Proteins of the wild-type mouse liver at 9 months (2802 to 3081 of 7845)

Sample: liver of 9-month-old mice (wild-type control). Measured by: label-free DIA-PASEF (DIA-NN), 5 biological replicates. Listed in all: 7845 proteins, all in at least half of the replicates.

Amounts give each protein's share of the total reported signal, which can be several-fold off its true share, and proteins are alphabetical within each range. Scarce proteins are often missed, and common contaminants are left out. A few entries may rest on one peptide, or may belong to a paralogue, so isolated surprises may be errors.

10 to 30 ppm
- Abhd15
- Abi1
- Acot11
- Acsl4
- Actl6a
- Adprs
- Adss2
- Afm
- Agfg2
- Aifm2
- Akt2
- Alg2
- Alg5
- Apol9a
- Aqr
- Arfip1
- Arglu1
- Arih1
- Armc1
- Armt1
- Arsa
- Art4
- Atp1a2
- Atp2a3
- Atp6v0a1
- Babam1
- Babam2
- Bola2
- Brd4
- Bsdc1
- Bst2
- C2cd2
- C8a
- Cab39l
- Cacna1s
- Cand2
- Cbx3
- Cd5l
- Cdc73
- Cdipt
- Cds2
- Ceacam1
- Cep350
- Chchd2
- Ciao1
- Clasp1
- Cog2
- Cog5
- Cog7
- Col12a1
- Commd4
- Cops8
- Cox20
- Cox7a1
- Cpn1
- Crip1
- Csrp1
- Ctbs
- Ctnnbl1
- Cxadr
- Cybb
- Cyp20a1
- Cyp2u1
- Cyp39a1
- Cyp7a1
- Ddx3y
- Dhrs7l
- Dido1
- Dnajb12
- Dnajb2
- Dnmt1
- Dock2
- Dynlrb1
- Eif2b2
- Elp3
- Emd
- Eny2
- Erbin
- Etnk2
- Exosc10
- F10
- F11r
- Fam210a
- Fam91a1
- Farp1
- Farp2
- Fcho2
- Fdft1
- Fhl2
- Fkbp1a
- Fn3k
- Fn3krp
- Fnta
- Frrs1
- Fryl
- Gadd45gip1
- Ggact
- Glrx5
- Golga5
- Golim4
- Gopc
- Gpx3
- Gtpbp4
- Gyg1
- H2ac21
- HC
- Heatr1
- Heatr3
- Hectd3
- Hrc
- Hs1bp3
- Ifih1
- Ifitm3
- Igkv6-15
- Ilf2
- Ipo9
- Isca2
- Itgal
- Itm2b
- Jak1
- Klkb1
- Kras
- Lama4
- Lancl2
- Larp4b
- Lgals3
- Lsm4
- Ltn1
- Lyrm4
- Macroh2a2
- Mapk9
- Marchf5
- Marf1
- Mbnl2
- Mboat7
- Mcat
- Metap1
- Mlxipl
- Mrpl1
- Mrpl22
- Mrpl24
- Mrpl28
- Mrps16
- Mrps30
- Mtfr1l
- Mtnd4
- Mtss1
- Mtus1
- Nat10
- Nat8f7/Nat8f3
- Ncbp1
- Nck1
- Ngly1
- Nisch
- Nmnat3
- Nop16
- Nr3c1
- Nt5c1a
- Nubpl
- Nudt9
- Nufip2
- Nup133
- Nup160
- Otulin
- Oxa1l
- Pam16
- Parl
- Parp12
- Pcmtd1
- Pdcd10
- Pdp2
- Pex26
- Pex39
- Pfdn6
- Pgpep1
- Pi4k2a
- Pin1
- Pip4k2c
- Plcg1
- Pld3
- Plrg1
- Ppme1
- Ppp1r21
- Ppp2r5d
- Ppp4r3a
- Prmt1
- Prmt5
- Prpf3
- Prune1
- Ptk2
- Ptpmt1
- Ptpn1
- Ptpn23
- Pts
- Pym1
- Q8VE95 UPF0598 protein C8orf82 homolog
- Qki
- Qsox1
- Rab4a
- Rabl3
- Rad21
- Ranbp10
- Ranbp3
- Raph1
- Rasip1
- Rdh14
- Rela
- Rfc4
- Rmnd1
- Rnf114
- Rnf25
- Rnmt
- Rnps1
- Rrm2
- Rufy1
- Sae1
- Sap18
- Sars2
- Sbf1
- Scamp3
- Sco1
- Sdr39u1
- Sec62
- Septin8
- Serpinb9
- Sf1
- Sgk2
- Shank3
- Shc1
- Siae
- Siglec1
- Slc6a13
- Smap2
- Smarca4
- Snrnp40
- Snrpd3
- Snx4
- Sp100
- Srd5a1
- Srsf9
- Stam
- Steap3
- Sult5a1
- Sun2
- Supt6h
- Synj1
- Tagln
- Tango2
- Tbcd
- Tcirg1
- Tex264
- Them4
- Thoc2
- Tlcd4
- Tmem254
- Tmx2
- Tns3
- Tollip
- Tom1l2
- Trim23
- Trim72
- Trip11
- Trip4
- Trmt112
- Trmu
- Tsnax
- Txlna
- Ube2z
- Ublcp1
- Ugt2b37
- Vps11
- Vps41
- Washc4
- Wdr11
- Wdr81
- Wipi2
- Xrcc6
- Yipf5
- Zbtb20
- Zc3h15